ULBP3, UL16-binding protein 3, Homo sapiens

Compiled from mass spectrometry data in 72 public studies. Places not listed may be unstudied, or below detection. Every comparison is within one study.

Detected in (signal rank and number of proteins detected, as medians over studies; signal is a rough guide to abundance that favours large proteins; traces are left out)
- IMR-90 cells	rank 1600 of 7500 (1 study)
- iPSC-derived dopaminergic neurons	rank 4300 of 8800 (1 study)
- KM12 cells	rank 4100 of 6700 (1 study)
- DAOY cells	rank 4100 of 7000 (1 study)
- HFFF2 cells (Homo sapiens with Human betaherpesvirus 5)	rank 4100 of 6800 (1 study)
- SW480 cells	rank 4300 of 6900 (1 study)
- fibroblasts	rank 4600 of 7600 (1 study)
- SW620 cells	rank 4300 of 6800 (3 studies, 4200 to 4500)
- SU.86.86 cells	rank 4800 of 7900 (1 study)
- T-REx-293 cells	rank 5100 of 8900 (1 study)
- PEO1 cells	rank 4400 of 6300 (1 study)
- KYSE-270 cells	rank 5000 of 8300 (1 study)
- HFFF-TERT fibroblasts	rank 4700 of 7000 (1 study)
- KM12SM cells	rank 4600 of 6700 (1 study)
- GP2d cells	rank 4600 of 6700 (1 study)
- HEK293 cells	rank 4900 of 7500 (7 studies, 4200 to 5200)
- iPSC-derived neural cells	rank 5300 of 8300 (1 study)
- MDA-MB-231 cells	rank 5500 of 8400 (2 studies, 4300 to 6700)
- HEK293T cells	rank 5800 of 9100 (4 studies, 3900 to 6700)
- HCT116 cells	rank 5600 of 8300 (3 studies, 4700 to 5700)
- DLD-1 cells	rank 5900 of 9300 (2 studies, 5800 to 6000)
- Flp-In T-REx 293 cells	rank 5600 of 8300 (1 study)
- U2OS cells	rank 5500 of 8000 (1 study)
- iPSC-derived cardiomyocytes	rank 7300 of 11000 (1 study)

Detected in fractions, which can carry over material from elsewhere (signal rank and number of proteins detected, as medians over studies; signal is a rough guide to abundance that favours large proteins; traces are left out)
- NALM-6 cells, SMA-resistant membranes	rank 140 of 580 (1 study)
- BJAB cells, cell surface	rank 200 of 940 (1 study)
- colorectal cancer organoids, culture medium	rank 440 of 3700 (1 study)
- OVCAR-8 cells, cell surface	rank 310 of 1300 (1 study)
- MIA PaCa-2 cells, cell surface	rank 380 of 1300 (1 study)
- REH cells, cell surface	rank 610 of 2300 (1 study)
- NB-EBC1 cells, plasma membrane	rank 940 of 5000 (1 study)
- HEK293T cells, extracellular vesicles	rank 800 of 3400 (2 studies, 610 to 980)
- T128 cells, cell surface	rank 740 of 2800 (1 study)
- IMR-90 cells, soluble fraction	rank 1200 of 7100 (1 study)
- A549 cells, early endosomes (Homo sapiens with Influenza A virus)	rank 1300 of 7400 (1 study)
- A549 cells, late endosomes (Homo sapiens with Influenza A virus)	rank 1600 of 7200 (1 study)
- neuroblastoma xenograft, plasma membrane	rank 1300 of 4400 (1 study)
- iPSC-derived cardiac fibroblast matrix, decellularized extracellular matrix	rank 1600 of 5700 (1 study)
- IMR-90 cells, insoluble fraction	rank 2000 of 7300 (1 study)

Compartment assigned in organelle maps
- plasma membrane	Flp-In 293 cells, HEK293 cells, iNeurons

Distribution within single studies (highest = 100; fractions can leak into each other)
- endometrium cancer cell lines 100, thyroid cancer cells 96, upper aerodigestive tract cancer cell lines 62, central nervous system cancer cell lines 57, down to prostate cancer cell lines 13
- HCC1954 cells 100, HCC1569 cells 82, SK-BR-3 cells 75, HCC1937 cells 73, down to BT-549 cells 40
- HCC1143 cells 100, CAL-51 cells 68, BT-20 cells 64, HCC38 cells 50, down to HCC1419 cells 24
- REH cells cell surface 100, RS4;11 cells cell surface 4
- fractions of MDA-MB-231 cells: large extracellular vesicles 100, small extracellular vesicles 53, blebbisomes 22, motile vesicles 19

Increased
- LIN28B siRNA vs non-targeting control siRNA [human Daoy medulloblastoma cells]: 1.9x (n=3)
- auxin-induced UPF1 depletion (12 h) vs DMSO [human HCT116 cells with auxin-inducible degron-tagged UPF1]: 1.7x (n=3)
- auxin-induced UPF1 depletion (15 h) vs DMSO [human HCT116 cells with auxin-inducible degron-tagged UPF1]: 1.9x (n=5)
- auxin-induced UPF1 depletion (18 h) vs DMSO [human HCT116 cells with auxin-inducible degron-tagged UPF1]: 2.3x (n=5)
- auxin-induced UPF1 depletion (24 h) vs DMSO [human HCT116 cells with auxin-inducible degron-tagged UPF1]: 2.6x (n=4)
- chronic heat stress 39 °C for 4 days vs 37 °C, wild type [human HEK293T cells]: 1.5x (n=3)
- TSPAN2 overexpression vs CD63 overexpression [extracellular vesicles from human HEK-293T cells]: 1.5x (n=3)
- PHD2 and GSTP1 double knockout vs control [human HT29 colorectal cancer cells]: 1.5x (n=3)
- Ngn2-induced neurons (18 days) vs hiPSCs [human hiPSC-derived Ngn2-induced neurons vs human hiPSCs]: 40x (n=2)
- day 1 vs day 0 of neuronal differentiation [H9 human embryonic stem cells differentiating into induced neurons by NGN2 induction]: 2x (n=2)
- day 2 vs day 0 of neuronal differentiation [H9 human embryonic stem cells differentiating into induced neurons by NGN2 induction]: 2.7x (n=2)
- day 4 vs day 0 of neuronal differentiation [H9 human embryonic stem cells differentiating into induced neurons by NGN2 induction]: 3.4x (n=2)
- day 6 vs day 0 of neuronal differentiation [H9 human embryonic stem cells differentiating into induced neurons by NGN2 induction]: 6.1x (n=2); this study has 3 more such comparisons
- day 14 of neuronal induction vs undifferentiated iPSCs [human iPSC-derived cells carrying doxycycline-inducible NGN2, cultured feeder-free]: 3.2x (n=3)
- day 7 of neuronal differentiation vs undifferentiated iPSCs [human KOLF2.1J iPSCs differentiated into neurons in culture]: 3.2x (n=5)
- day 14 of neuronal differentiation vs undifferentiated iPSCs [human KOLF2.1J iPSCs differentiated into neurons in culture]: 1.9x (n=5)
- day 21 of neuronal differentiation vs undifferentiated iPSCs [human KOLF2.1J iPSCs differentiated into neurons in culture]: 2.5x (n=5)
- 5 uM brequinar (24 h) vs DMSO [human PaTu-8988T pancreatic cancer cells]: 1.5x (n=3)
- tRNALeu(TAA) transfection vs no tRNA, both with 100 nM camptothecin [human TOV-112D ovarian cancer cells treated with transfection reagent]: 1.5x (n=3)

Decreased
- term vs second trimester gestation [extracellular vesicles isolated from human amniotic fluid]: 4.1x (n=6)
- Torin vs DMSO [cultured human cells (FamC set)]: 1.3x (n=4)
- BI03058451 (1 µM, 24 h) vs DMSO [human HEK293 cells]: 1.4x (n=3)
- CC-885 (1 µM, 24 h) vs DMSO [human HEK293 cells]: 1.4x (n=3)
- MARCHF6 knockout vs non-targeting control [human HEK293T cells]: 1.4x (n=3)
- vaccinia virus infection (18 h) vs mock [human HFFF-TERT fibroblasts, cell-surface glycoprotein enrichment]: 1.8x (n=2)
- replicative senescent vs proliferative, both ATP-supplemented [NP-40-soluble fraction of human IMR90 lung fibroblasts]: 1.8x (n=4)
- serum starvation (0.01% FBS, 1 day) vs complete medium [proliferative early-passage human IMR90 lung fibroblasts]: 2.6x (n=3)
- CL1-5 cell line vs CL1-0 cell line [membrane proteins from human lung adenocarcinoma cell lines]: 2.4x (n=3)
- palbociclib (7 days) vs DMSO [serum-free culture medium of human MDA-MB-231 breast cancer cells]: 1.7x (n=3)
- β-boswellic acid (50 µM, 48 h) vs untreated [human PC-3 prostate cancer cells]: 2.1x (n=3)
- day 3 vs day 0 of neuronal induction, 3D culture [human ReNcell neural stem cells differentiated into neurons]: 1.4x (n=2)
- 10 µM TBBPA vs DMSO (8 days) [in vitro differentiated human SGBS adipocytes]: 2.2x (n=4)
- 10 µM TCBPA vs DMSO (8 days) [in vitro differentiated human SGBS adipocytes]: 1.8x (n=4)

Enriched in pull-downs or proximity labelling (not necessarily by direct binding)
- biotinylated glycoproteins vs non-biotinylated background, parental cells [cell surface of human 293T cells]: 37x (n=4)
- biotinylated glycoproteins vs non-biotinylated background, TECPR2 mutant cells [cell surface of human 293T cells]: 51x (n=4)
- Ac4GalNAz-labelled pull-down vs vehicle (DMSO) pull-down [streptavidin pull-downs of newly synthesized extracellular matrix proteins from human NCI-H358 lung carcinoma cell tumoroids]: 3.6x (n=4)

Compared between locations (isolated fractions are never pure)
- MoVes vs small EVs [extracellular vesicles from human MDA-MB-231 breast cancer cells]: 2.7x lower (n=3)